== TGGT1_232830 (putative vacuolar proton translocating ATPase subunit A), Toxoplasma gondii ==

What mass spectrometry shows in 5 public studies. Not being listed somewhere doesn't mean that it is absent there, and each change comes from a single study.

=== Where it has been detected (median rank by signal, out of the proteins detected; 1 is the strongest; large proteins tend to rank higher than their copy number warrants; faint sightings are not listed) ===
tachyzoites	#670 of 4400 (3 studies, 370 to 730)
cultured cells	#720 of 2600 (1 study)

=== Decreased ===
extracellular RH ΔKu80 Toxoplasma gondii tachyzoites harvested from human foreskin fibroblast cultures; RON13 knock-down vs parental ΔKu80 strain: 4.4x (n=4)

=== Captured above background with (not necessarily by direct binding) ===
anti-HA immunoprecipitations from Toxoplasma gondii tachyzoites; SDHB-HA pull-down vs QCR2-HA pull-down: quantified only in SDHB-HA IP (n=4)

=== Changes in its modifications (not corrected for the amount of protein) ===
T760 phosphorylation (TGGT1_232830): extracellular RH ΔKu80 Toxoplasma gondii tachyzoites harvested from human foreskin fibroblast cultures; RON13 knock-down vs parental ΔKu80 strain: 4.2x lower (n=4)
T760 phosphorylation (TGGT1_232830): extracellular RH ΔKu80 Toxoplasma gondii tachyzoites harvested from human foreskin fibroblast cultures; wild-type RON13 complementation vs RON13 knock-down: 4.6x higher (n=4)